Title: Compounds identified in human stool stored dry or in preservation buffer

Human stool samples were kept either dry or in a storage buffer and then profiled by reversed-phase C18 liquid chromatography with tandem mass spectrometry in positive ion mode. Compounds were named by matching fragment spectra to reference libraries, so the list covers only molecules with good library matches, not the full stool metabolome.

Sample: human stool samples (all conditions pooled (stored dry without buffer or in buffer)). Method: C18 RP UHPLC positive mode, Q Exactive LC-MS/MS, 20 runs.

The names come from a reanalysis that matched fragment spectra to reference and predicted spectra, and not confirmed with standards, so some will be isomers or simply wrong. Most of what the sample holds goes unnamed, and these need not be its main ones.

Piperine: identified in 19 of 20 runs; Tetrahydroharman-3-carboxylic acid: identified in 19 of 20 runs; Trihydroxycholestanoic acid: identified in 16 of 20 runs; N1-Acetylspermidine: identified in 15 of 20 runs; Spermidine: identified in 12 of 20 runs; Cholic acid: identified in 10 of 20 runs; Glycyl-phenylalanine: identified in 10 of 20 runs; Valylphenylalanine: identified in 10 of 20 runs; Thr-Phe: identified in 9 of 20 runs; N,N'-Diacetylcadaverine: identified in 8 of 20 runs; 12-Ketolithocholic acid: identified in 6 of 20 runs; Asparaginyl-phenylalanine: identified in 6 of 20 runs; Glycocholic acid: identified in 6 of 20 runs; Serylphenylalanine: identified in 6 of 20 runs; Urocanic acid: identified in 6 of 20 runs; Glutamic acid: identified in 5 of 20 runs; Hypaphorine: identified in 4 of 20 runs; Pantothenic acid: identified in 4 of 20 runs; Riboflavin: identified in 4 of 20 runs; Tyrosyl-proline: identified in 4 of 20 runs; Gabapentin: identified in 3 of 20 runs; Ibuprofen carboxylic acid: identified in 3 of 20 runs; Lithocholic acid: identified in 3 of 20 runs; Methionine: identified in 3 of 20 runs; Valylproline: identified in 3 of 20 runs.
Cobicistat: identified in 2 of 20 runs; Efavirenz: identified in 2 of 20 runs; FMN: identified in 2 of 20 runs; Glycyl-Valine: identified in 2 of 20 runs; N,N'-Diacetylputrescine: identified in 2 of 20 runs; N-Acetylglutamic acid: identified in 2 of 20 runs; Phe-Met: identified in 2 of 20 runs; Phenylalanylvaline: identified in 2 of 20 runs; Piperanine: identified in 2 of 20 runs; Piperlonguminine: identified in 2 of 20 runs; Pipernonaline: identified in 2 of 20 runs; Piperolein B: identified in 2 of 20 runs; Quetiapine: identified in 2 of 20 runs; Ritonavir: identified in 2 of 20 runs; Val-Tyr: identified in 2 of 20 runs; Valacyclovir: identified in 2 of 20 runs.

Several primary and secondary bile acids appear, including cholic, glycocholic, lithocholic and 12-ketolithocholic acid, alongside polyamines and their acetylated forms such as spermidine, N1-acetylspermidine and diacetylcadaverine, which are typical products of gut bacteria. Dietary compounds are well represented, notably piperine and related pepper alkaloids, and there are many short dipeptides. Drugs and their metabolites, among them ritonavir, cobicistat, efavirenz, quetiapine, gabapentin and an ibuprofen metabolite, reflect medications taken by some donors rather than products of the gut itself.